Title: MXRA8 Matrix remodeling-associated protein 8 in Homo sapiens [Q9BRK3]

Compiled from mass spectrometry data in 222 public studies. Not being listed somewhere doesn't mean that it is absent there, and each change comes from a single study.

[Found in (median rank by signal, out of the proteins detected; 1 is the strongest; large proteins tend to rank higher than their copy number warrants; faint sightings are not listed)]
urine; rank 140 of 810 (14 studies, middle half 99 to 230)
soleus muscle; rank 560 of 5800 (1 study)
osteoblasts; rank 640 of 7100 (1 study)
amniotic fluid; rank 480 of 1700 (2 studies, 340 to 610)
valve interstitial cells; rank 1100 of 7600 (1 study)
cultured adipocytes; rank 1200 of 6000 (1 study)
CHP-212 cells; rank 670 of 1900 (1 study)
hepatic stellate cells; rank 1300 of 6400 (1 study)
1BR3-hTERT cells; rank 1400 of 7400 (1 study)
foreskin fibroblasts; rank 1200 of 4900 (2 studies, 880 to 1600)
gingival fibroblasts (Homo sapiens with Human alphaherpesvirus 1); rank 1300 of 5200 (1 study)
MRC-5 cells; rank 1400 of 5900 (1 study)
IMR-90 cells; rank 1600 of 7500 (1 study)
MRC-5 cells (Homo sapiens with Simian adenovirus Y25 with Severe acute respiratory syndrome coronavirus 2); rank 1500 of 5900 (1 study)
hTERT-BJ-5ta fibroblasts; rank 960 of 2300 (1 study)
cerebrospinal fluid; rank 720 of 1300 (6 studies, 560 to 860)
aortic valve; rank 1300 of 3800 (1 study)
dermal fibroblasts; rank 1600 of 5700 (8 studies, middle half 1400 to 1700)
Hs 578T cells; rank 1600 of 5800 (1 study)
meninges; rank 1200 of 3100 (1 study)
bone marrow mesenchymal stem cells; rank 1400 of 4000 (3 studies, 1000 to 1600)
mesangial cells; rank 1900 of 6800 (1 study)
bone marrow mesenchymal stromal cells; rank 1600 of 4800 (2 studies, 1100 to 2000)
carotid atherosclerotic plaque; rank 1500 of 4400 (1 study)
BJ-5ta cells; rank 1800 of 6400 (1 study)
Tig120 fibroblasts; rank 1400 of 3500 (1 study)
kidney organoids; rank 1500 of 4200 (1 study)
proximal tubular epithelial cells; rank 1900 of 6400 (1 study)
HFF-1 cells (Homo sapiens with Monkeypox virus); rank 1300 of 3000 (1 study)
TIG-3 cells; rank 2000 of 6700 (1 study)
fibroblasts; rank 1700 of 4700 (5 studies, 850 to 2700)
pancreatic stroma; rank 1900 of 5300 (1 study)
giant cell tumor of bone cells; rank 2200 of 7000 (1 study)
astrocytes (Homo sapiens with Human immunodeficiency virus 1 with Severe acute respiratory syndrome coronavirus 2); rank 2000 of 5600 (1 study)
astrocytes (Homo sapiens with Severe acute respiratory syndrome coronavirus 2); rank 2000 of 5600 (1 study)
mesenchymal stem cells; rank 2100 of 6300 (1 study)
kidney tubular epithelial cells; rank 2600 of 9200 (1 study)
skull; rank 1600 of 3300 (1 study)
bone marrow stromal stem cells; rank 1700 of 3700 (1 study)
synovial fibroblasts; rank 2200 of 6000 (1 study)
coronary artery smooth muscle cells; rank 1700 of 3600 (2 studies, 1500 to 2000)
choroid plexus organoids; rank 2300 of 6300 (1 study)
thoracic aorta; rank 2400 of 6800 (1 study)
synovial membrane; rank 2400 of 7000 (1 study)
skin fibroblasts; rank 1900 of 4300 (6 studies, 850 to 2600)
trigeminal ganglion; rank 1400 of 2300 (1 study)
astrocytes; rank 2000 of 4800 (2 studies, 1900 to 2200)
osteosarcoma cells; rank 2500 of 7100 (1 study)
ARPE-19 cells; rank 2800 of 8300 (1 study)
brown adipocytes; rank 1700 of 3100 (1 study)
cancer-associated fibroblasts; rank 2600 of 6700 (2 studies, 1200 to 3900)
placenta barrier model; rank 2600 of 7000 (1 study)
hTERT RPE-1 cells; rank 2800 of 7800 (2 studies, 1500 to 4200)
fibroblasts (Homo sapiens with Murine respirovirus); rank 2800 of 7300 (1 study)
adipose-derived stem cells; rank 1800 of 3100 (1 study)
HFF-1 cells; rank 2300 of 4700 (4 studies, 1300 to 2800)
3D bone model; rank 2000 of 3300 (1 study)
mitral valve; rank 1900 of 3000 (1 study)
HFFF2 cells; rank 2900 of 6700 (1 study)
iPSC-derived myoblasts; rank 2700 of 5700 (1 study)
midbrain organoids; rank 2800 of 6300 (1 study)
HFFF-TERT fibroblasts (Homo sapiens with Human betaherpesvirus 5); rank 2800 of 6200 (1 study)
lentoid bodies; rank 3400 of 8700 (1 study)
olfactory neuroepithelial cells; rank 2000 of 2900 (1 study)
RCC4 cells; rank 2900 of 6300 (1 study)
SK-N-BE(2) cells; rank 2900 of 6000 (1 study)
kidney; rank 3000 of 6400 (1 study)
D283 Med cells; rank 3700 of 9600 (1 study)
breast; rank 3200 of 7300 (1 study)
cardiac fibroblasts; rank 2400 of 3900 (1 study)
HFF-1 cells (Homo sapiens with Human betaherpesvirus 5); rank 2700 of 5100 (1 study)
skull bone marrow; rank 2500 of 4300 (1 study)
iPSC-derived astrocytes; rank 3200 of 6900 (2 studies)
Huh7 cells; rank 3800 of 9800 (3 studies, 2800 to 3900)
bone marrow mesenchymal progenitor cells; rank 2300 of 3500 (1 study)
bile duct; rank 2700 of 4600 (1 study)
SaOS-2 cells; rank 2900 of 5400 (2 studies, 1900 to 3900)
dental pulp stem cells; rank 2700 of 4400 (1 study)
myotubes; rank 2800 of 4800 (1 study)
breast tumor; rank 3100 of 5800 (2 studies, 2800 to 3500)
exocrine pancreas parenchyma; rank 3200 of 5900 (1 study)
trophoblast stem cells; rank 3000 of 5200 (2 studies, 2500 to 3500)
embryoid bodies; rank 4000 of 9000 (1 study)
HFFF-TERT fibroblasts; rank 3600 of 6900 (2 studies, 3400 to 3700)
ERα-CALUX cells; rank 3000 of 4700 (1 study)
HFFF-TERT fibroblasts (Homo sapiens with Vaccinia virus); rank 3600 of 6900 (2 studies)
PANC-1 cells; rank 3900 of 7800 (3 studies, 2200 to 5300)
temporal artery; rank 2900 of 4200 (1 study)
subcutaneous adipose tissue; rank 3200 of 4800 (2 studies, 2400 to 3900)
HPNE cells; rank 3200 of 4900 (1 study)
MDA-MB-231 cells; rank 3600 of 6300 (2 studies, 2000 to 5300)
anterior lens capsule; rank 3400 of 5500 (1 study)
Caco-2 cells; rank 3400 of 5200 (1 study)
HFFF-TERT fibroblasts (Homo sapiens with human cytomegalovirus); rank 3600 of 5800 (1 study)
trophectoderm-like cells; rank 4400 of 8600 (1 study)
pancreatic tumor; rank 4400 of 8200 (2 studies, 2900 to 5800)
SW1990 cells; rank 4100 of 7000 (1 study)
embryonic stem cells; rank 4700 of 9000 (1 study)
medulloblastoma; rank 4600 of 8200 (1 study)
Merkel cell carcinoma xenograft tumor (Homo sapiens with Mus musculus); rank 5300 of 11000 (1 study)
U2OS cells; rank 4400 of 7400 (5 studies, 3000 to 5300)
medulloblastoma tumor; rank 4600 of 8300 (1 study)
H460 cells; rank 4100 of 6500 (1 study)
articular chondrocytes; rank 4400 of 7200 (1 study)
HepG2 cells; rank 4700 of 8200 (5 studies, 3800 to 5400)
MFM223 and MDA-MB-231 cells; rank 4300 of 6900 (1 study)
HMC3 cells; rank 4800 of 8100 (2 studies, 4600 to 4900)
VL-17A cells; rank 4200 of 6100 (1 study)
iPSC-derived midbrain progenitor cells; rank 4400 of 6700 (1 study)
kidney tubulointerstitium; rank 4500 of 6800 (1 study)
iPSC-derived cardiac cells; rank 4500 of 6800 (1 study)
iPSC-derived cardiomyocytes; rank 5800 of 11000 (1 study)
K562 cells; rank 5100 of 7900 (2 studies, 5100 to 5200)
colorectal tumor; rank 5800 of 10000 (1 study)
iPSC-derived dopaminergic neurons; rank 5500 of 8800 (1 study)
lung; rank 5900 of 9800 (2 studies, 4800 to 7000)
BT-549 cells; rank 5200 of 7500 (1 study)
iPSC-derived astrocytes (Homo sapiens with JC polyomavirus); rank 5200 of 7600 (1 study)
HT-1080 cells; rank 5700 of 8200 (1 study)
HEK293 cells; rank 7200 of 11000 (1 study)

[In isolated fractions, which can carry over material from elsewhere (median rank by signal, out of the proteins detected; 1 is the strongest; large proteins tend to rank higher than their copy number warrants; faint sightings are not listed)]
HFFF-TERT fibroblasts, cell surface; rank 86 of 1900 (2 studies, 80 to 92)
pancreatic stellate cells, cell surface; rank 96 of 1800 (1 study)
MRC-5 cells, membranes; rank 150 of 2800 (1 study)
myoblasts, membranes; rank 170 of 3000 (1 study)
urine, extracellular vesicles; rank 160 of 1500 (7 studies, 91 to 610)
bone marrow mesenchymal stromal cells, culture medium; rank 190 of 1900 (1 study)
dental pulp stem cells, culture medium; rank 240 of 2300 (1 study)
mesenchymal stromal cells, extracellular vesicles; rank 260 of 2200 (1 study)
stem cells from human exfoliated deciduous teeth, culture medium; rank 270 of 2100 (1 study)
endometrial stromal cells, culture medium; rank 150 of 620 (1 study)
PANC-1 cells, cell surface; rank 280 of 1400 (1 study)
PANC-1 cells, culture medium; rank 280 of 1400 (2 studies, 110 to 450)
NB-19 cells, culture medium; rank 210 of 750 (1 study)
JEG-3 cells, extracellular vesicles; rank 330 of 1600 (1 study)
WI-26 fibroblasts, culture medium; rank 370 of 2000 (1 study)
JEG-3 cells, extracellular vesicles (Homo sapiens with Zika virus); rank 350 of 1600 (1 study)
amniotic fluid, depleted of abundant proteins (Homo sapiens with Human cytomegalovirus); rank 280 of 960 (1 study)
IMR-90 cells, insoluble fraction; rank 790 of 7300 (1 study)
SEM cells, cell surface; rank 460 of 2400 (1 study)
T128 cells, cell surface; rank 510 of 2800 (1 study)
pancreatic stellate cells, culture medium; rank 320 of 1100 (1 study)
Kelly cells, plasma membrane; rank 570 of 3400 (1 study)
vascular smooth muscle cells, extracellular vesicles; rank 660 of 3900 (1 study)
SH-SY5Y cells, plasma membrane; rank 740 of 4600 (1 study)
SH-SY5Y cells, cell surface; rank 550 of 2300 (1 study)
ASC52telo cells, extracellular vesicles; rank 870 of 3700 (1 study)
fibroblasts, organelles; rank 1200 of 6700 (1 study)
engineered vascular tissue, ECM-enriched extract (guanidine); rank 1400 of 7800 (1 study)
engineered vascular tissue, soluble extract; rank 1400 of 8100 (1 study)
fibroblasts, organelles (Homo sapiens with Murine respirovirus); rank 1300 of 6700 (1 study)
neuroblastoma xenograft, plasma membrane; rank 1300 of 4500 (1 study)

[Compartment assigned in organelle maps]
endoplasmic reticulum (UniProt gives cell membrane and cell junction); MRC-5 cells, fibroblasts
plasma membrane; SGBS adipocytes, SGBS preadipocytes

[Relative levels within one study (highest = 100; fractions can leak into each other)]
MDA-MB-157 cells 100, CAL-51 cells 81, T47D cells 76, HCC1419 cells 54, down to HCC38 cells 38
hepatic stellate cells 100, liver sinusoidal endothelial cells 4
foreskin fibroblasts 100, embryoid bodies 14, induced pluripotent stem cells 10
foreskin fibroblasts 100, embryoid bodies 44, embryonic stem cells 31
foreskin fibroblasts 100, embryoid bodies 52, embryonic stem cells 35
SEM cells cell surface 100
SEM cells 100, TALL-104 cells 57, HPB-ALL cells 47, COG-LL-317 cells 41, down to REH cells 18
white adipose tissue 100, adipocytes 39, stromal vascular fraction 21
SNU-182 cells 100, Huh7 cells 18, HuH-6 cells 16, HepG2 cells 11
cancer-associated fibroblasts culture medium 100, lung cancer cell lines culture medium 32, colorectal cancer cell lines culture medium 26, pancreatic cancer cell lines culture medium 23
SNU-182 cells 100, Huh7 cells 18, Huh-6 cells 16, HepG2 cells 11
GIN8 cells membranes 100, GIN31 cells membranes 79, astrocytes membranes 23, GIN28 cells membranes 5

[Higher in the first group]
human 1BR3-hTERT immortalized fibroblasts; 6 Gy irradiation (48 h) vs untreated, in PBRM1 knockout cells: 1.7× (n=2)
human clear cell renal cell carcinoma (ccRCC) cell line cells; STBD1 siRNA knockdown vs control siRNA: 1.7× (n=3)
primary human intrahepatic cholangiocytes grown in culture; 3 µM Compound X (18 h) vs DMSO vehicle: 1.5× (n=3)
embryoid bodies differentiated from human hi12 iPSCs vs human hi12 induced pluripotent stem cells; embryoid bodies vs iPSCs: 1.3× (n=3)
embryoid bodies differentiated from human H9 embryonic stem cells vs human H9 embryonic stem cells; embryoid body differentiation vs undifferentiated stem cells: 1.4× (n=3)
embryoid bodies differentiated from human HS980 embryonic stem cells vs human HS980 embryonic stem cells; embryoid body differentiation vs undifferentiated stem cells: 1.5× (n=3)
human HFFF-TERT fibroblasts; MG132 (from 2 h after infection) vs no MG132, in vaccinia virus infection at 12 h: 2× (n=3)
human Huh7 hepatoma cells; 10 mM FAC vs untreated: 2.3× (n=4)
human Huh7 hepatoma cells; 10 mM FAC with copper vs untreated: 2.1× (n=4)
H9 human embryonic stem cells differentiating into induced neurons by NGN2 induction; day 4 vs day 0 of neuronal differentiation: 1.7× (n=2)
human Ff-I01 iPSCs differentiated into hepatocyte-like cells in 2D culture; day 7 of differentiation vs day 0 iPSCs: 1.9× (n=3)
human Ff-I01 iPSCs differentiated into hepatocyte-like cells in 2D culture; day 13 of differentiation vs day 0 iPSCs: 2.1× (n=3)
human Ff-I01 iPSCs differentiated into hepatocyte-like cells in 2D culture; day 21 of differentiation vs day 0 iPSCs: 2.4× (n=3)
lysosomes isolated by Lyso-IP from human K562 CRISPRi cells (total lysosomal extract); MYLIP knockdown vs non-targeting control: 1.6× (n=3)
lysosomes isolated by Lyso-IP from human K562 CRISPRi cells (total lysosomal extract); ATP6V1E1 knockdown vs non-targeting control: 3.5× (n=3)
human MDA-MB-231 triple-negative breast cancer cells; cisplatin-resistant vs cisplatin-sensitive: 1.6× (n=3)
human MDA-MB-231 breast cancer cells; palbociclib (7 days) vs DMSO, in serum-containing medium: 3.1× (n=2)
human MDA-MB-231 breast cancer cells; palbociclib (7 days) vs DMSO, serum-free medium for the last 24 h: 1.9× (n=3)
human PANC-1 pancreatic cancer cells; RMC-7977 (24 h) vs DMSO: 2.3× (n=3)
human PANC-1 pancreatic cancer cells; RMC-7977 (168 h) vs DMSO: 2.3× (n=3)
small extracellular vesicles from human triple-negative breast cancer cells; chloroquine vs untreated: 1.9× (n=3)
small extracellular vesicles from human triple-negative breast cancer cells; chloroquine vs untreated, both in MAP1LC3B knockout: 1.5× (n=2)

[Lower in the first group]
adrenal gland tissue from children; adrenocortical tumour vs normal adrenal tissue: 2.2× (n=32)
human stem cell-derived lung alveolar type II epithelial cells; nsp15 H235A EndoU mutant vs wild-type SARS-CoV-2 (72 h): 2.2× (n=3)
human stem cell-derived lung alveolar type II epithelial cells; nsp15 K290A EndoU mutant vs wild-type SARS-CoV-2 (72 h): 1.8× (n=3)
human Caco-2 cells; TNFa-mix vs untreated: 1.7× (n=6)
human gingival fibroblasts cultured in vitro; HSV-1 infection 36 h vs 0 h: 3.9× (n=3)
human gingival fibroblasts cultured in vitro; HSV-1 infection 48 h vs 0 h: 3.7× (n=3)
human gingival fibroblasts cultured in vitro; HSV-1 infection 72 h vs 0 h: 3.2× (n=3)
human HFF-1 foreskin fibroblasts; HCMV infection (48 h) vs mock, in ZAP knockout cells: 2.2× (n=4)
human HFF-1 foreskin fibroblasts; HCMV infection (72 h) vs mock, in ZAP knockout cells: 2.1× (n=4)
human HFF-1 foreskin fibroblast cells; monkeypox virus infection (12 h) vs mock infection (12 h): 4× (n=5)
human HFF-1 foreskin fibroblast cells; monkeypox virus infection (24 h) vs mock infection (24 h): quantified only in mock 24 h (n=5)
human HFFF-TERT fibroblasts; vaccinia virus 6 h vs 18 h mock: 1.4× (n=3)
human HFFF-TERT fibroblasts; vaccinia virus 8 h vs 18 h mock: 1.7× (n=3)
human HFFF-TERT fibroblasts; vaccinia virus 12 h vs 18 h mock: 2.4× (n=3)
human HFFF-TERT fibroblasts; vaccinia virus 18 h vs 18 h mock: 3× (n=3)
human HFFF-TERT fibroblasts, cell-surface glycoprotein enrichment; vaccinia virus infection (18 h) vs mock: 2.6× (n=2)
human HFFF-TERT telomerase-immortalised foreskin fibroblasts; MVA infection (12 h) vs mock-infected: 2.1× (n=2)
human HFFF-TERT telomerase-immortalised foreskin fibroblasts; MVA infection (18 h) vs mock-infected: 2.4× (n=2)
human HFFF-TERT telomerase-immortalised foreskin fibroblasts; MVA infection with cytosine arabinoside (18 h) vs mock-infected: 2× (n=2)
human HMC3 microglial cells; narciclasine (24 h) vs DMSO: 3.4× (n=3)
NP-40-insoluble fraction of human IMR90 lung fibroblasts; replicative senescent vs proliferative, both ATP-supplemented: 1.6× (n=4)
proliferative early-passage human IMR90 lung fibroblasts; Inflachromene (5 days) vs untreated: 1.6× (n=3)
proliferative early-passage human IMR90 lung fibroblasts; hydrogen peroxide (2 h, lysed 24 h later) vs untreated: 1.8× (n=3)
H9 human embryonic stem cells differentiating into induced neurons by NGN2 induction; day 1 vs day 0 of neuronal differentiation: 2.5× (n=2)
H9 human embryonic stem cells differentiating into induced neurons by NGN2 induction; day 2 vs day 0 of neuronal differentiation: 2.3× (n=2)
H9 human embryonic stem cells differentiating into induced neurons by NGN2 induction; day 8 vs day 0 of neuronal differentiation: 1.3× (n=2)
kidney organoids differentiated from human induced pluripotent stem cells; day 34 vs day 22 of differentiation: 7.5× (n=3)
fresh-frozen tumour tissue from patients with liver or bile duct cancers; hepatocellular carcinoma vs intrahepatic cholangiocarcinoma on normal liver: 6.3× (n=6)
primary human myotubes differentiated in culture from skeletal muscle myoblasts in serum-free medium; IGF1 supplementation vs none, day 1 of differentiation: 1.5× (n=4)
primary human myotubes differentiated in culture from skeletal muscle myoblasts in serum-free medium; IGF1 supplementation vs none, day 3 of differentiation: 3.7× (n=4)
primary human myotubes differentiated in culture from skeletal muscle myoblasts in serum-free medium; IGF1 supplementation vs none, day 5 of differentiation: 2.5× (n=4)
primary human myotubes differentiated in culture from skeletal muscle myoblasts in serum-free medium; IGF1 supplementation vs none, day 9 of differentiation: 4.1× (n=4); this study has 3 more such comparisons
conditioned medium of human pancreatic stellate cells; crenolanib vs PDGFB: 2× (n=3)
human RPE1 cells arrested in G1 with palbociclib; palbociclib 6 days vs 2 days: 1.8× (n=3)
in vitro differentiated human SGBS adipocytes; rosiglitazone vs DMSO (4 days): 2× (n=4)
in vitro differentiated human SGBS adipocytes; 10 µM TBBPS vs DMSO (4 days): 2.6× (n=4)
in vitro differentiated human SGBS adipocytes; rosiglitazone vs DMSO (8 days): 3.5× (n=3)
in vitro differentiated human SGBS adipocytes; 10 µM TBBPA vs DMSO (8 days): 6.7× (n=4); this study has 3 more such comparisons
human U2OS cells; Bardoxolone vs DMSO: 1.6× (n=4)
urine of adult people; CKD stage 3 vs healthy controls: 5.5× (n=6)
urine of adult people; CKD stage 5 vs healthy controls: 10× (n=6)
urine of adult people; CKD stage 5 vs CKD stage 1: 6× (n=9)
urine of people in living kidney transplantation; recipients 4 weeks after transplantation vs donors before transplantation: 3.2× (n=23)
urine of people in living kidney transplantation; recipients 1 year after transplantation vs donors before transplantation: 2.7× (n=4)
human WI-38 fibroblast cells; aging vs control: 2×

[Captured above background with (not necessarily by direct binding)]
streptavidin pull-downs of biotinylated proteins from human MRC-5/hTERT lung fibroblasts expressing TurboID fusions; TYK2-TurboID vs TurboID-GFP-NES, no IFN-α2: 37× (n=3)
streptavidin pull-downs of biotinylated proteins from human MRC-5/hTERT lung fibroblasts expressing TurboID fusions; TYK2-TurboID vs TurboID-GFP-NES, both with IFN-α2 for 20 min: 17× (n=3)
streptavidin pull-downs of biotinylated proteins from human MRC-5/hTERT lung fibroblasts expressing TurboID fusions; TYK2-TurboID vs TurboID-GFP-NES, both with IFN-α2 for 120 min: 12× (n=3)

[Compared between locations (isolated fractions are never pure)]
Homo sapiens culture medium; CAF secretome vs colorectal cancer cell secretome: 2.9× higher (n=9)
Homo sapiens; cancer-associated fibroblasts vs cancer cell lines: 48× higher (n=3)
Homo sapiens; cultured fibroblasts vs cultured keratinocytes: quantified only in fibroblasts (n=5)
Homo sapiens; fibroblasts vs iPSCs: 10× higher (n=3)
Homo sapiens; foreskin fibroblasts vs H9 embryonic stem cells: 3.2× higher (n=3)
Homo sapiens; foreskin fibroblasts vs HS980 embryonic stem cells: 2.8× higher (n=3)
Homo sapiens foreskin fibroblasts; nuclear vs cytoplasmic fraction, mock-infected: 2.2× higher (n=3)
Homo sapiens; hepatic stellate cells vs hepatocytes: quantified only in Stellate cells (n=3)
Homo sapiens; HepG2 cells vs PH5CH hepatocytes: quantified only in HepG2 (n=3)
human neural stem cells; nucleus vs cytosol: 1.6× higher (n=4)
Homo sapiens; skull vs vertebra: 2.5× higher (n=15)
Homo sapiens; subacromial bursa vs supraspinatus tendon: 1.4× lower (n=7)
Homo sapiens; whole adipose tissue vs stromal vascular fraction: 4.2× higher (n=7)

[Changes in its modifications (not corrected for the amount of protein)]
K410 ubiquitylation (GlyGly on lysine) (Q9BRK3): left atrial appendage tissue of patients undergoing cardiac valve surgery; atrial fibrillation vs sinus rhythm: 4× higher (n=3)
K428 ubiquitylation (GlyGly on lysine) (Q9BRK3): left atrial appendage tissue of patients undergoing cardiac valve surgery; atrial fibrillation vs sinus rhythm: 4.1× higher (n=3)
S377 phosphorylation (Q9BRK3): human retinal pigment epithelial cells; USP7 inhibitor (2 h) vs untreated: 1.9× lower (n=3)
S377 phosphorylation (Q9BRK3): human retinal pigment epithelial cells; USP7 inhibitor (4 h) vs untreated: 2.3× lower (n=2)
S377 phosphorylation (Q9BRK3): human retinal pigment epithelial cells; okadaic acid vs untreated: 3.6× lower (n=3)
S377 phosphorylation (Q9BRK3): human RPE1 epithelial cells; DYRK1B-SFB overexpression (doxycycline, 36 h) vs DYRK1B control line: 1.5× higher (n=2)
S423 phosphorylation (Q9BRK3): human RPE1 epithelial cells; DYRK1B-SFB overexpression (doxycycline, 36 h) vs DYRK1B control line: 2.4× higher (n=2)
S423 phosphorylation (Q9BRK3): human RPE-1 retinal pigment epithelial cells; kinase-dead DYRK1A(K188R)-SFB vs wild-type DYRK1A-SFB overexpression: 1.5× lower (n=4)
S423 phosphorylation (Q9BRK3): human pluripotent stem cells differentiating into cerebral organoids; 8 days vs 0 min of differentiation: 2.2× higher (n=4)